== Triglycerides and cholesteryl esters in pooled subcutaneous white adipose tissue from lean humans ==

Abdominal subcutaneous fat from lean adults (BMI below 25) was combined into a representative pool. Lipids were extracted by the Folch method, and the bulk of the triacylglycerol was removed by an ethanol/hexane liquid–liquid extraction. The nonpolar lipids were then separated on a C30 reversed-phase column and measured by high-resolution mass spectrometry against tissue-specific internal standards.

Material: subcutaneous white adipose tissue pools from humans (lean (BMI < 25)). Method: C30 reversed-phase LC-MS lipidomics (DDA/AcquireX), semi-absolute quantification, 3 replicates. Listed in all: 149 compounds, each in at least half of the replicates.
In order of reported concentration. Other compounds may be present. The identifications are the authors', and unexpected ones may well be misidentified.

1. TG 52:2
2. TG 54:4
3. TG 16:0_16:0_18:2
4. TG 54:3
5. TG 48:1
6. TG 50:3
7. TG 52:3
8. TG 50:1
9. TG 50:2
10. TG 52:4
11. TG 48:2
12. TG 46:0
13. TG 46:1
14. TG 16:0_16:0_16:2
15. TG 54:5
16. TG 16:0_16:0_20:4
17. TG 51:2
18. TG 53:2
19. TG 48:3
20. TG 56:5
21. TG 56:2
22. TG 46:2
23. TG 56:4
24. TG 56:3
25. TG 50:4
26. TG 56:6
27. TG 18:0_18:0_18:2
28. TG 44:1
29. TG 52:5
30. TG 51:3
31. TG 53:3
32. TG 49:2
33. TG 51:1
34. TG 58:3
35. TG 47:0
36. CE 20:4
37. TG 15:1_16:0_16:0
38. TG 56:7
39. TG 16:0_20:0_20:3
40. TG 44:2
41. TG 58:6
42. TG 49:0
43. TG 16:1_18:1_20:4
44. TG 42:1
45. TG 55:3
46. TG 46:3
47. TG 16:0_18:0_22:4
48. TG 53:4
49. TG 58:5
50. TG 12:0_15:0_18:0
51. TG 49:1
52. CE 18:2
53. TG 58:4
54. TG 48:4
55. TG 16:0_16:1_17:1
56. TG 40:0
57. TG 54:6
58. TG 47:2
59. TG 51:0
60. TG 14:0_16:0_22:5
61. TG 49:3
62. TG 14:0_16:0_17:0
63. TG 50:5
64. TG 18:0_18:2_22:5
65. TG 53:1
66. TG 48:0
67. TG 45:1
68. TG 16:0_18:1_20:5
69. TG 45:0
70. TG 16:0_18:1_18:1
71. TG 40:1
72. TG 52:6
73. TG 47:1
74. TG 55:4
75. TG 42:2
76. TG 50:0
77. TG 56:8
78. TG 14:0_15:0_17:0
79. TG 54:7
80. TG 60:4
81. TG 58:8
82. TG 51:4
83. TG 58:9
84. TG 44:3
85. TG 36:1
86. TG 55:1
87. TG 55:2
88. TG 57:2
89. CE 20:3
90. TG 45:2
91. TG 52:1
92. TG 36:0
93. TG 53:5
94. TG 43:0
95. TG 53:0
96. TG 43:1
97. TG 16:0_18:0_19:0
98. CE 22:6
99. TG 15:0_16:0_20:4
100. TG 18:2_19:0_20:1
101. CE 22:4
102. CE 18:1
103. TG 58:7
104. TG 46:4
105. TG 47:3
106. TG 48:5
107. TG 44:0
108. TG 52:0
109. CE 22:5
110. TG 55:6
111. TG 54:8
112. TG 60:8
113. TG 54:2
114. TG 55:5
115. TG 49:4
116. TG 17:0_18:0_20:1
117. TG 14:0_16:0_16:1
118. TG 60:5
119. TG 57:6
120. TG 54:1
121. TG 52:7
122. TG 41:0
123. TG 50:6
124. TG 41:1
125. TG 58:10
126. TG 38:1
127. TG 60:7
128. TG 16:0_18:3_22:6
129. TG 51:5
130. TG 42:0
131. TG 60:9
132. TG 16:1_16:1_22:6
133. TG 15:0_16:0_17:0
134. TG 14:0_16:0_18:4
135. TG 44:4
136. TG 56:9
137. TG 53:6
138. TG 15:0_17:0_18:1
139. TG 14:1_18:2_18:3
140. TG 15:0_18:1_22:6
141. TG 14:0_14:0_20:5
142. TG 12:0_18:3_18:3
143. TG 60:10
144. TG 57:3
145. TG 57:4
146. TG 14:1_17:0_18:1
147. TG 18:1_20:5_22:6
148. TG 60:11
149. TG 14:0_16:0_17:1

Triacylglycerols make up nearly every entry, led by species with 48 to 54 acyl carbons and one to four double bonds, such as TG 52:2, TG 54:4 and TG 54:3. These compositions match the palmitate, oleate and linoleate chains that dominate stored fat. Cholesteryl esters, mainly arachidonate (CE 20:4) and linoleate (CE 18:2), appear as a minor component; because most triacylglycerol was deliberately depleted before analysis, the relative amounts of the two classes do not reflect the intact tissue. The replicates are repeat measurements of one pool from a few lean donors, not separate individuals.